# Albfm1, Albumin superfamily member 1, Mus musculus

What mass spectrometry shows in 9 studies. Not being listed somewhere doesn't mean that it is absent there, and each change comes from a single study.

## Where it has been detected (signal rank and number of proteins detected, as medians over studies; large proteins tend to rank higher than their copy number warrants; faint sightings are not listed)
- blood plasma: #270 of 1000 (4 studies, 240 to 380)
- synovial fluid: #750 of 2000 (1 study)
- cerebrospinal fluid: #820 of 1900 (2 studies, 700 to 940)

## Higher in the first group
- liver of mice; Coasy ASO vs control ASO, both on CDAHFD: 2.6x (n=6)
- lung tissue of mice; bleomycin-induced fibrosis at day 28 vs healthy day 0: 2.3x (n=4)

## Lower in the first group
- blood plasma of C57BL/6 (Black) mice; 5 days after Trypanosoma brucei brucei infection vs before infection, in control Black mice: 5.2x (n=4)
- blood plasma of haptoglobin-knockout mice; 5 days after Trypanosoma brucei brucei infection vs before infection, in haptoglobin-knockout mice: 5x (n=4)
- blood plasma of C57BL/6 (Black) mice; 12 days after Trypanosoma brucei brucei infection vs before infection, in control Black mice: 2.5x (n=3)
- blood plasma of haptoglobin-knockout mice; 12 days after Trypanosoma brucei brucei infection vs before infection, in haptoglobin-knockout mice: 2.4x (n=3)